## fliI Flagellum-specific ATP synthase, Pseudomonas putida

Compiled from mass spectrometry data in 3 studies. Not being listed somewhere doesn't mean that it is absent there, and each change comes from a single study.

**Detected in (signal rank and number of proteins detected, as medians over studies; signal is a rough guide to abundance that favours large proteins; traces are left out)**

cultured cells; rank 1800 of 2800 (2 studies, 1300 to 2300)

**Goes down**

CRISPRi PP_0368+PP_0751+PP_4189 vs control strain, in Pseudomonas putida KT2440 CRISPRi strains engineered for isoprenol production: 2.2× (n=3)
CRISPRi PP_0368+PP_0812+PP_0814 vs control strain, in Pseudomonas putida KT2440 CRISPRi strains engineered for isoprenol production: 1.8× (n=3)
CRISPRi PP_0812+PP_0813 vs control strain, in Pseudomonas putida KT2440 CRISPRi strains engineered for isoprenol production: 2.9× (n=3)